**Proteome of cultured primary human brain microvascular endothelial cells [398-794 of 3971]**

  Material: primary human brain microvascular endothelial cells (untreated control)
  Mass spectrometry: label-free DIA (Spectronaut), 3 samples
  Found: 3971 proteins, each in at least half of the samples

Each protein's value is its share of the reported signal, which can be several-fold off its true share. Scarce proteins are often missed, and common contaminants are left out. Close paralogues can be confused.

  LARS: 0.036%
  CLIC4 Chloride intracellular channel protein 4: 0.036%
  IDH1 Isocitrate dehydrogenase [NADP] cytoplasmic: 0.036%
  PSMA1 Proteasome subunit alpha type-1: 0.036%
  CTGF: 0.036%
  VARS: 0.036%
  EIF2S3 Eukaryotic translation initiation factor 2 subunit 3: 0.036%
  PSMC1 26S proteasome regulatory subunit 4: 0.036%
  TUBA4B Tubulin-like protein alpha-4B: 0.036%
  NNMT Nicotinamide N-methyltransferase: 0.035%
  RUVBL1 RuvB-like 1: 0.035%
  PTGES3 Prostaglandin E synthase 3: 0.035%
  CSRP1 Cysteine and glycine-rich protein 1: 0.035%
  ACAT1 Acetyl-CoA acetyltransferase, mitochondrial: 0.035%
  AKR1B1 Aldo-keto reductase family 1 member B1: 0.035%
  GOT2 Aspartate aminotransferase, mitochondrial: 0.035%
  PCNA Proliferating cell nuclear antigen: 0.034%
  NONO Non-POU domain-containing octamer-binding protein: 0.034%
  PLOD2 Procollagen-lysine,2-oxoglutarate 5-dioxygenase 2: 0.034%
  CAVIN2 Caveolae-associated protein 2: 0.034%
  PSMC4 26S proteasome regulatory subunit 6B: 0.034%
  NPEPPS Puromycin-sensitive aminopeptidase: 0.034%
  ALDH2 Aldehyde dehydrogenase, mitochondrial: 0.034%
  RPL15 Large ribosomal subunit protein eL15: 0.034%
  RPL31 Large ribosomal subunit protein eL31: 0.034%
  HNRNPF Heterogeneous nuclear ribonucleoprotein F: 0.034%
  PGLS 6-phosphogluconolactonase: 0.034%
  G3BP1 Ras GTPase-activating protein-binding protein 1: 0.034%
  GBE1 1,4-alpha-glucan-branching enzyme: 0.034%
  GPX1 Glutathione peroxidase 1: 0.033%
  LAMB1 Laminin subunit beta-1: 0.033%
  LRRC59 Leucine-rich repeat-containing protein 59: 0.033%
  PPM1F Protein phosphatase 1F: 0.033%
  ERP44 Endoplasmic reticulum resident protein 44: 0.033%
  FUBP1 Far upstream element-binding protein 1: 0.033%
  TMPO: 0.033%
  DLST Dihydrolipoyllysine-residue succinyltransferase component of 2-oxoglutarate dehydrogenase complex, mitochondrial: 0.033%
  ATP6V1B2 V-type proton ATPase subunit B, brain isoform: 0.033%
  DHX15 ATP-dependent RNA helicase DHX15: 0.032%
  RPL22 Large ribosomal subunit protein eL22: 0.032%
  RPL28 Large ribosomal subunit protein eL28: 0.032%
  PRPF8 Pre-mRNA-processing-splicing factor 8: 0.032%
  RPL18 Large ribosomal subunit protein eL18: 0.032%
  RPS6 Small ribosomal subunit protein eS6: 0.032%
  EFEMP1 EGF-containing fibulin-like extracellular matrix protein 1: 0.032%
  UBE2V1 Ubiquitin-conjugating enzyme E2 variant 1: 0.031%
  AARS: 0.031%
  CLTA Clathrin light chain A: 0.031%
  HUWE1 E3 ubiquitin-protein ligase HUWE1: 0.031%
  CTNNB1 Catenin beta-1: 0.031%
  KIF5B Kinesin-1 heavy chain: 0.031%
  EIF4A3 Eukaryotic initiation factor 4A-III: 0.031%
  GCN1 Stalled ribosome sensor GCN1: 0.031%
  PROCR Endothelial protein C receptor: 0.031%
  EZR Ezrin: 0.031%
  SYNCRIP Heterogeneous nuclear ribonucleoprotein Q: 0.031%
  UBE2L3 Ubiquitin-conjugating enzyme E2 L3: 0.031%
  COX5A Cytochrome c oxidase subunit 5A, mitochondrial: 0.031%
  DARS: 0.03%
  CYB5R3 NADH-cytochrome b5 reductase 3: 0.03%
  IPO5 Importin-5: 0.03%
  COTL1 Coactosin-like protein: 0.03%
  CORO1C Coronin-1C: 0.03%
  TPR Nucleoprotein TPR: 0.03%
  CAPZA2 F-actin-capping protein subunit alpha-2: 0.03%
  ETFB Electron transfer flavoprotein subunit beta: 0.03%
  ACTR1A Alpha-centractin: 0.03%
  AP2A1 AP-2 complex subunit alpha-1: 0.03%
  ARF4 ADP-ribosylation factor 4: 0.03%
  PARP1 Poly [ADP-ribose] polymerase 1: 0.03%
  LTA4H Leukotriene A-4 hydrolase: 0.03%
  APRT Adenine phosphoribosyltransferase: 0.03%
  ATP6V1A V-type proton ATPase catalytic subunit A: 0.03%
  FUS RNA-binding protein FUS: 0.029%
  DPYSL3 Dihydropyrimidinase-related protein 3: 0.029%
  FHL2 Four and a half LIM domains protein 2: 0.029%
  LMAN2 Vesicular integral-membrane protein VIP36: 0.029%
  SNRPA1 U2 small nuclear ribonucleoprotein A': 0.029%
  HSD17B10 3-hydroxyacyl-CoA dehydrogenase type-2: 0.029%
  RAD23B UV excision repair protein RAD23 homolog B: 0.029%
  sept.02: 0.029%
  TNFAIP2 Tumor necrosis factor alpha-induced protein 2: 0.029%
  SF3B1 Splicing factor 3B subunit 1: 0.029%
  GLO1 Lactoylglutathione lyase: 0.029%
  PAICS Bifunctional phosphoribosylaminoimidazole carboxylase/phosphoribosylaminoimidazole succinocarboxamide synthetase: 0.028%
  NASP Nuclear autoantigenic sperm protein: 0.028%
  UGGT1 UDP-glucose:glycoprotein glucosyltransferase 1: 0.028%
  RCC2 Protein RCC2: 0.028%
  APMAP Adipocyte plasma membrane-associated protein: 0.028%
  S100A10 Protein S100-A10: 0.028%
  HIST1H1B: 0.028%
  DCTN1 Dynactin subunit 1: 0.028%
  MAPK3 Mitogen-activated protein kinase 3: 0.028%
  IMMT MICOS complex subunit MIC60: 0.028%
  DNAH5 Dynein axonemal heavy chain 5: 0.028%
  ANP32B Acidic leucine-rich nuclear phosphoprotein 32 family member B: 0.028%
  SWAP70 Switch-associated protein 70: 0.028%
  LAMP1 Lysosome-associated membrane glycoprotein 1: 0.028%
  TMEM43 Transmembrane protein 43: 0.028%
  ARPC1B Actin-related protein 2/3 complex subunit 1B: 0.028%
  ECE1 Endothelin-converting enzyme 1: 0.028%
  DNM1L Dynamin-1-like protein: 0.028%
  EIF3E Eukaryotic translation initiation factor 3 subunit E: 0.028%
  CORO1B Coronin-1B: 0.028%
  CDC37 Hsp90 co-chaperone Cdc37: 0.028%
  YWHAH 14-3-3 protein eta: 0.028%
  PSMA5 Proteasome subunit alpha type-5: 0.028%
  EEA1 Early endosome antigen 1: 0.027%
  ATP5C1: 0.027%
  COMT Catechol O-methyltransferase: 0.027%
  EIF2S1 Eukaryotic translation initiation factor 2 subunit 1: 0.027%
  LAMC1 Laminin subunit gamma-1: 0.027%
  SH3GL1 Endophilin-A2: 0.027%
  EHD1 EH domain-containing protein 1: 0.027%
  PYGB Glycogen phosphorylase, brain form: 0.027%
  STAT1 Signal transducer and activator of transcription 1-alpha/beta: 0.027%
  ANXA7 Annexin A7: 0.027%
  SSB Lupus La protein: 0.027%
  LMNB2 Lamin-B2: 0.027%
  BZW1 eIF5-mimic protein 2: 0.027%
  PMPCA Mitochondrial-processing peptidase subunit alpha: 0.027%
  RPL17 Large ribosomal subunit protein uL22: 0.027%
  PSMD13 26S proteasome non-ATPase regulatory subunit 13: 0.027%
  PSMB5 Proteasome subunit beta type-5: 0.027%
  ALDH18A1 Delta-1-pyrroline-5-carboxylate synthase: 0.027%
  PLOD1 Procollagen-lysine,2-oxoglutarate 5-dioxygenase 1: 0.027%
  ACADVL Very long-chain specific acyl-CoA dehydrogenase, mitochondrial: 0.027%
  SEC61A1 Protein transport protein Sec61 subunit alpha isoform 1: 0.027%
  RNPEP Aminopeptidase B: 0.027%
  SERPINB9 Serpin B9: 0.027%
  NCOA5 Nuclear receptor coactivator 5: 0.027%
  PSMC6 26S proteasome regulatory subunit 10B: 0.027%
  SRSF7 Serine/arginine-rich splicing factor 7: 0.026%
  SKP1 S-phase kinase-associated protein 1: 0.026%
  HNRNPL Heterogeneous nuclear ribonucleoprotein L: 0.026%
  PML Protein PML: 0.026%
  NOMO2 BOS complex subunit NOMO2: 0.026%
  ANXA11 Annexin A11: 0.026%
  PSMB6 Proteasome subunit beta type-6: 0.026%
  PSAP Prosaposin: 0.026%
  PDLIM4 PDZ and LIM domain protein 4: 0.026%
  GFPT2 Glutamine--fructose-6-phosphate aminotransferase [isomerizing] 2: 0.026%
  PPP2R1A Serine/threonine-protein phosphatase 2A 65 kDa regulatory subunit A alpha isoform: 0.026%
  PPP2CA Serine/threonine-protein phosphatase 2A catalytic subunit alpha isoform: 0.026%
  EIF4H Eukaryotic translation initiation factor 4H: 0.026%
  P3H1 Prolyl 3-hydroxylase 1: 0.026%
  TPD52L2 Tumor protein D54: 0.026%
  TUBB8 Tubulin beta-8 chain: 0.026%
  PSMB2 Proteasome subunit beta type-2: 0.026%
  MOGS Mannosyl-oligosaccharide glucosidase: 0.026%
  ACTR2 Actin-related protein 2: 0.026%
  RPL36 Large ribosomal subunit protein eL36: 0.026%
  DDX21 Nucleolar RNA helicase 2: 0.026%
  OLA1 Obg-like ATPase 1: 0.026%
  STRAP Serine-threonine kinase receptor-associated protein: 0.026%
  IGF2BP3 Insulin-like growth factor 2 mRNA-binding protein 3: 0.026%
  TSN Translin: 0.026%
  GSPT1 Eukaryotic peptide chain release factor GTP-binding subunit ERF3A: 0.025%
  TXNDC17 Thioredoxin domain-containing protein 17: 0.025%
  SPARC SPARC: 0.025%
  FN1 Fibronectin: 0.025%
  SNRPB/SNRPN Small nuclear ribonucleoprotein-associated proteins B and B': 0.025%
  PSMC3 26S proteasome regulatory subunit 6A: 0.025%
  ATP5O: 0.025%
  COX5B Cytochrome c oxidase subunit 5B, mitochondrial: 0.025%
  RPL9 Large ribosomal subunit protein uL6: 0.025%
  DDAH2 Putative hydrolase DDAH2: 0.025%
  ESD S-formylglutathione hydrolase: 0.025%
  ST13 Hsc70-interacting protein: 0.025%
  PSMC5 26S proteasome regulatory subunit 8: 0.025%
  SRSF2/SRSF8 Serine/arginine-rich splicing factor 2: 0.025%
  CYFIP1 Cytoplasmic FMR1-interacting protein 1: 0.024%
  RPL14 Large ribosomal subunit protein eL14: 0.024%
  ERP29 Endoplasmic reticulum resident protein 29: 0.024%
  BASP1 Brain acid soluble protein 1: 0.024%
  UPF1 Regulator of nonsense transcripts 1: 0.024%
  NAMPT Nicotinamide phosphoribosyltransferase: 0.024%
  TMED9 Transmembrane emp24 domain-containing protein 9: 0.024%
  PSMA2 Proteasome subunit alpha type-2: 0.024%
  FARSB Phenylalanine--tRNA ligase beta subunit: 0.024%
  AP3B1 AP-3 complex subunit beta-1: 0.024%
  RAP1B Ras-related protein Rap-1b: 0.024%
  C1QBP Complement component 1 Q subcomponent-binding protein, mitochondrial: 0.024%
  PSMD5 26S proteasome non-ATPase regulatory subunit 5: 0.024%
  SCARB2 Lysosome membrane protein 2: 0.024%
  RPL35 Large ribosomal subunit protein uL29: 0.023%
  NDUFS1 NADH-ubiquinone oxidoreductase 75 kDa subunit, mitochondrial: 0.023%
  COX4I1 Cytochrome c oxidase subunit 4 isoform 1, mitochondrial: 0.023%
  SEC24C Protein transport protein Sec24C: 0.023%
  GART Trifunctional purine biosynthetic protein adenosine-3: 0.023%
  PFAS Phosphoribosylformylglycinamidine synthase: 0.023%
  ADH5 Alcohol dehydrogenase class-3: 0.023%
  KIDINS220 Kinase D-interacting substrate of 220 kDa: 0.023%
  PRCP Lysosomal Pro-X carboxypeptidase: 0.023%
  HIST1H2AB: 0.023%
  SLC25A3 Solute carrier family 25 member 3: 0.023%
  NUCB1 Nucleobindin-1: 0.023%
  KARS: 0.023%
  RCN3 Reticulocalbin-3: 0.023%
  RANGAP1 Ran GTPase-activating protein 1: 0.023%
  SNU13 NHP2-like protein 1: 0.023%
  ETFA Electron transfer flavoprotein subunit alpha, mitochondrial: 0.022%
  FBL rRNA 2'-O-methyltransferase fibrillarin: 0.022%
  MCM6 DNA replication licensing factor MCM6: 0.022%
  RPL35A Large ribosomal subunit protein eL33: 0.022%
  MIF Macrophage migration inhibitory factor: 0.022%
  CNBP CCHC-type zinc finger nucleic acid binding protein: 0.022%
  FDPS Farnesyl pyrophosphate synthase: 0.022%
  PAPSS2 Bifunctional 3'-phosphoadenosine 5'-phosphosulfate synthase 2: 0.022%
  STOML2 Stomatin-like protein 2, mitochondrial: 0.022%
  SHMT2 Serine hydroxymethyltransferase, mitochondrial: 0.022%
  DYSF Dysferlin: 0.022%
  THRAP3 Thyroid hormone receptor-associated protein 3: 0.022%
  RPL26L1 Ribosomal protein uL24-like: 0.022%
  PSMA3 Proteasome subunit alpha type-3: 0.022%
  PSMD6 26S proteasome non-ATPase regulatory subunit 6: 0.022%
  GTF2I General transcription factor II-I: 0.022%
  PSMD3 26S proteasome non-ATPase regulatory subunit 3: 0.022%
  FBLIM1 Filamin-binding LIM protein 1: 0.022%
  TRMT2A tRNA (uracil-5-)-methyltransferase homolog A: 0.022%
  IPO4 Importin-4: 0.022%
  GNG12 Guanine nucleotide-binding protein G(I)/G(S)/G(O) subunit gamma-12: 0.022%
  PSMD8 26S proteasome non-ATPase regulatory subunit 8: 0.022%
  CTSD Cathepsin D: 0.022%
  NANS N-acetylneuraminate-9-phosphate synthase: 0.022%
  ITGA2 Integrin alpha-2: 0.022%
  RPS27L Ribosomal protein eS27-like: 0.022%
  AP2A2 AP-2 complex subunit alpha-2: 0.022%
  AP2M1 AP-2 complex subunit mu: 0.022%
  RRM1 Ribonucleoside-diphosphate reductase large subunit: 0.022%
  SNRPD1 Small nuclear ribonucleoprotein Sm D1: 0.022%
  LRRC47 Leucine-rich repeat-containing protein 47: 0.021%
  ABCE1 ATP-binding cassette sub-family E member 1: 0.021%
  FKBP4 Peptidyl-prolyl cis-trans isomerase FKBP4: 0.021%
  HSD17B4 Peroxisomal multifunctional enzyme type 2: 0.021%
  COPS4 COP9 signalosome complex subunit 4: 0.021%
  UQCRC2 Cytochrome b-c1 complex subunit 2, mitochondrial: 0.021%
  sept.09: 0.021%
  PRKAR2A cAMP-dependent protein kinase type II-alpha regulatory subunit: 0.021%
  DPP3 Dipeptidyl peptidase 3: 0.021%
  MT-CO2 Cytochrome c oxidase subunit 2: 0.021%
  ACO1 Cytoplasmic aconitate hydratase: 0.021%
  AHSA1 Activator of 90 kDa heat shock protein ATPase homolog 1: 0.021%
  SFXN3 Sideroflexin-3: 0.021%
  UQCRFS1 Cytochrome b-c1 complex subunit Rieske, mitochondrial: 0.021%
  DYNC1I2 Cytoplasmic dynein 1 intermediate chain 2: 0.021%
  PEPD Xaa-Pro dipeptidase: 0.021%
  HNRNPUL1 Heterogeneous nuclear ribonucleoprotein U-like protein 1: 0.021%
  ECHS1 Enoyl-CoA hydratase, mitochondrial: 0.021%
  AKAP2: 0.021%
  CUL4B Cullin-4B: 0.021%
  FAM129B: 0.02%
  NEDD8 Ubiquitin-like protein NEDD8: 0.02%
  TJP2 Tight junction protein 2: 0.02%
  GNB1 Guanine nucleotide-binding protein G(I)/G(S)/G(T) subunit beta-1: 0.02%
  CSDE1 Cold shock domain-containing protein E1: 0.02%
  PSME3 Proteasome activator complex subunit 3: 0.02%
  OTUB1 Ubiquitin thioesterase OTUB1: 0.02%
  CACYBP Calcyclin-binding protein: 0.02%
  MAPK1 Mitogen-activated protein kinase 1: 0.02%
  BSG Basigin: 0.02%
  HNRNPUL2 Heterogeneous nuclear ribonucleoprotein U-like protein 2: 0.02%
  SF3B2 Splicing factor 3B subunit 2: 0.02%
  UGDH UDP-glucose 6-dehydrogenase: 0.02%
  TWF2 Twinfilin-2: 0.02%
  CBR1 Carbonyl reductase [NADPH] 1: 0.02%
  LMAN1 Protein ERGIC-53: 0.02%
  XPNPEP1 Xaa-Pro aminopeptidase 1: 0.02%
  SRP68 Signal recognition particle subunit SRP68: 0.02%
  YBX3 Y-box-binding protein 3: 0.02%
  ELAVL1 ELAV-like protein 1: 0.02%
  UTRN Utrophin: 0.02%
  CDV3 Protein CDV3 homolog: 0.02%
  sept.07: 0.02%
  APEX1 DNA repair nuclease/redox regulator APEX1: 0.02%
  PSME1 Proteasome activator complex subunit 1: 0.02%
  CAPZA1 F-actin-capping protein subunit alpha-1: 0.02%
  TPT1 Translationally-controlled tumor protein: 0.02%
  PGM2 Phosphopentomutase: 0.02%
  ARHGAP1 Rho GTPase-activating protein 1: 0.02%
  RAB1B Ras-related protein Rab-1B: 0.019%
  TMOD3 Tropomodulin-3: 0.019%
  RPL10 Large ribosomal subunit protein uL16: 0.019%
  NAPA Alpha-soluble NSF attachment protein: 0.019%
  PXDN Peroxidasin homolog: 0.019%
  FLII Protein flightless-1 homolog: 0.019%
  CLU Clusterin: 0.019%
  PUF60 Poly(U)-binding-splicing factor PUF60: 0.019%
  ACOT7 Cytosolic acyl coenzyme A thioester hydrolase: 0.019%
  DLD Dihydrolipoyl dehydrogenase, mitochondrial: 0.019%
  RAB2A Ras-related protein Rab-2A: 0.019%
  LMNB1 Lamin-B1: 0.019%
  TBCA Tubulin-specific chaperone A: 0.019%
  IPO7 Importin-7: 0.019%
  RPL6 Large ribosomal subunit protein eL6: 0.019%
  OGDH 2-oxoglutarate dehydrogenase complex component E1: 0.019%
  VAPA Vesicle-associated membrane protein-associated protein A: 0.019%
  COX7A2 Cytochrome c oxidase subunit 7A2, mitochondrial: 0.019%
  PPA1 Inorganic pyrophosphatase: 0.019%
  GLG1 Golgi apparatus protein 1: 0.019%
  SH3BGRL Adapter SH3BGRL: 0.019%
  MMP14 Matrix metalloproteinase-14: 0.019%
  DDX39B Spliceosome RNA helicase DDX39B: 0.019%
  NDUFV1 NADH dehydrogenase [ubiquinone] flavoprotein 1, mitochondrial: 0.019%
  MANF Mesencephalic astrocyte-derived neurotrophic factor: 0.018%
  PEA15 Astrocytic phosphoprotein PEA-15: 0.018%
  EIF2A Eukaryotic translation initiation factor 2A: 0.018%
  IGF2BP2 Insulin-like growth factor 2 mRNA-binding protein 2: 0.018%
  HEXB Beta-hexosaminidase subunit beta: 0.018%
  NAGK N-acetyl-D-glucosamine kinase: 0.018%
  TMEM109 Voltage-gated monoatomic cation channel TMEM109: 0.018%
  NAA15 N-alpha-acetyltransferase 15, NatA auxiliary subunit: 0.018%
  S100A13 Protein S100-A13: 0.018%
  HSPA2 Heat shock-related 70 kDa protein 2: 0.018%
  NSFL1C NSFL1 cofactor p47: 0.018%
  EIF4B Eukaryotic translation initiation factor 4B: 0.018%
  COPE Coatomer subunit epsilon: 0.018%
  SERBP1 SERPINE1 mRNA-binding protein 1: 0.018%
  USO1 General vesicular transport factor p115: 0.018%
  SSRP1 FACT complex subunit SSRP1: 0.018%
  RANBP2 E3 SUMO-protein ligase RanBP2: 0.018%
  GFPT1 Glutamine--fructose-6-phosphate aminotransferase [isomerizing] 1: 0.018%
  PRKAR1A cAMP-dependent protein kinase type I-alpha regulatory subunit: 0.018%
  UNC45A Protein unc-45 homolog A: 0.018%
  CNPY2 Protein canopy homolog 2: 0.018%
  NDUFS3 NADH dehydrogenase [ubiquinone] iron-sulfur protein 3, mitochondrial: 0.018%
  JPT1 Jupiter microtubule associated homolog 1: 0.018%
  HLA-A HLA class I histocompatibility antigen, A alpha chain: 0.018%
  SRP14 Signal recognition particle 14 kDa protein: 0.018%
  SEC11A Signal peptidase complex catalytic subunit SEC11A: 0.018%
  CAST Calpastatin: 0.018%
  RAB6A Ras-related protein Rab-6A: 0.018%
  SSR1 Translocon-associated protein subunit alpha: 0.018%
  DTYMK Thymidylate kinase: 0.017%
  SEC13 Protein SEC13 homolog: 0.017%
  ARHGEF1 Rho guanine nucleotide exchange factor 1: 0.017%
  EIF4G2 Eukaryotic translation initiation factor 4 gamma 2: 0.017%
  SBDS Ribosome maturation protein SBDS: 0.017%
  STX12 Syntaxin-12: 0.017%
  PAK2 Serine/threonine-protein kinase PAK 2: 0.017%
  GMPS GMP synthase [glutamine-hydrolyzing]: 0.017%
  AKR1A1 Aldo-keto reductase family 1 member A1: 0.017%
  CCAR2 Cell cycle and apoptosis regulator protein 2: 0.017%
  ETF1 Eukaryotic peptide chain release factor subunit 1: 0.017%
  DBNL Drebrin-like protein: 0.017%
  ACOT9 Acyl-coenzyme A thioesterase 9, mitochondrial: 0.017%
  DNM2 Dynamin-2: 0.017%
  ACAT2 Acetyl-CoA acetyltransferase, cytosolic: 0.017%
  GDI1 Rab GDP dissociation inhibitor alpha: 0.017%
  GLS Glutaminase kidney isoform, mitochondrial: 0.017%
  PSMB4 Proteasome subunit beta type-4: 0.017%
  NUP93 Nuclear pore complex protein Nup93: 0.017%
  COPZ1 Coatomer subunit zeta-1: 0.017%
  EIF3I Eukaryotic translation initiation factor 3 subunit I: 0.017%
  DECR1 2,4-dienoyl-CoA reductase [(3E)-enoyl-CoA-producing], mitochondrial: 0.017%
  CRK Adapter molecule crk: 0.017%
  EIF5B Eukaryotic translation initiation factor 5B: 0.017%
  NSF Vesicle-fusing ATPase: 0.017%
  SSR4 Translocon-associated protein subunit delta: 0.017%
  TPP2 Tripeptidyl-peptidase 2: 0.017%
  AP2B1 AP-2 complex subunit beta: 0.017%
  HLA-C HLA class I histocompatibility antigen, C alpha chain: 0.017%
  SDHA Succinate dehydrogenase [ubiquinone] flavoprotein subunit, mitochondrial: 0.017%
  API5 Apoptosis inhibitor 5: 0.017%
  CD9 CD9 antigen: 0.017%
  PRDX4 Peroxiredoxin-4: 0.016%
  ATAD3A ATPase family AAA domain-containing protein 3A: 0.016%
  GLRX3 Glutaredoxin-3: 0.016%
  DLAT Dihydrolipoyllysine-residue acetyltransferase component of pyruvate dehydrogenase complex, mitochondrial: 0.016%
  MTHFD1L Monofunctional C1-tetrahydrofolate synthase, mitochondrial: 0.016%
  FH Fumarate hydratase, mitochondrial: 0.016%
  KRT18 Keratin, type I cytoskeletal 18: 0.016%
  MBOAT7 Membrane-bound acylglycerophosphatidylinositol O-acyltransferase MBOAT7: 0.016%
  FDXR NADPH:adrenodoxin oxidoreductase, mitochondrial: 0.016%
  C14orf166: 0.016%
  NUDT5 ADP-sugar pyrophosphatase: 0.016%
  UAP1 UDP-N-acetylhexosamine pyrophosphorylase: 0.016%
  SLC25A6 ADP/ATP translocase 3: 0.016%
  KTN1 Kinectin: 0.016%
  FUBP3 Far upstream element-binding protein 3: 0.016%
  ACP1 Low molecular weight phosphotyrosine protein phosphatase: 0.016%
  PPP2R2A Serine/threonine-protein phosphatase 2A 55 kDa regulatory subunit B alpha isoform: 0.016%
  STOM Stomatin: 0.016%
  SNX3 Sorting nexin-3: 0.016%
  IDH3A Isocitrate dehydrogenase [NAD] subunit alpha, mitochondrial: 0.016%
  SUPT16H FACT complex subunit SPT16: 0.016%
  PSMD7 26S proteasome non-ATPase regulatory subunit 7: 0.016%
  PODXL Podocalyxin: 0.016%
  NUP205 Nuclear pore complex protein Nup205: 0.016%
  DAD1 Dolichyl-diphosphooligosaccharide--protein glycosyltransferase subunit DAD1: 0.016%
  RSU1 Ras suppressor protein 1: 0.016%
  SMC1A Structural maintenance of chromosomes protein 1A: 0.016%
  CYCS Cytochrome c: 0.015%
  IKBIP Inhibitor of nuclear factor kappa-B kinase-interacting protein: 0.015%
  ERO1A ERO1-like protein alpha: 0.015%
  PSMD12 26S proteasome non-ATPase regulatory subunit 12: 0.015%
  OAT Ornithine aminotransferase, mitochondrial: 0.015%